Rhodotorula toruloides Beta-1,3-N-acetylglucosaminyltransferase, glycosyltransferase family 49 protein (RHTO_02596)

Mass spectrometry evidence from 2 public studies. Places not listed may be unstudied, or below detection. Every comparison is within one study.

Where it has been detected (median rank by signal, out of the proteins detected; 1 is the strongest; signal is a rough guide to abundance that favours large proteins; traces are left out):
cultured cells [rank 930 of 2600 (2 studies, 390 to 1500)]

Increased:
120 h stationary phase vs 48 h exponential phase, in Rhodotorula toruloides cells grown on xylose in batch bioreactors: 1.5x (n=3)
168 h late stationary phase vs 48 h exponential phase, in Rhodotorula toruloides cells grown on xylose in batch bioreactors: 1.6x (n=3)

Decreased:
xylose vs glucose as carbon source, exponential phase, in Rhodotorula toruloides CCT 7815 cells grown in batch bioreactors in chemically defined mineral medium: 10x (n=2)